mlaB (Intermembrane phospholipid transport system binding protein MlaB) in Escherichia coli

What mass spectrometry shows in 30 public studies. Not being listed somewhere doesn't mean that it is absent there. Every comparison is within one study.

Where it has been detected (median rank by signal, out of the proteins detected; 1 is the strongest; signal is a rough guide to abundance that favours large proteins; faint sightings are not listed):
* cultured cells [#1100 of 2000 (24 studies, middle half 790 to 1300)]
* cultured cells (Escherichia coli with Piromyces finnis) [#1100 of 1600 (1 study)]
* biofilm [#1600 of 2400 (1 study)]
* cultured cells (Escherichia coli with Escherichia virus T7) [#1700 of 2700 (1 study)]

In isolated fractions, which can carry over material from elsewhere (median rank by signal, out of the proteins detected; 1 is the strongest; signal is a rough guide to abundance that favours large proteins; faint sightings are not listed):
* cultured cells, insoluble fraction [#260 of 2000 (2 studies, 230 to 280)]

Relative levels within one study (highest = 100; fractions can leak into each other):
* fractions of cultured cells: Tris/Triton X-100-soluble fraction 100, Tris/SDS-soluble fraction 21

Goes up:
* rpoB H526Y mutant vs wild type, in Escherichia coli MG1655 cultures grown to mid-log phase: 2× (n=3)
* nitroxoline-resistant mutant M10 vs wild type, in Escherichia coli ATCC 25922 grown to early stationary phase in Mueller-Hinton broth: 2.5× (n=4)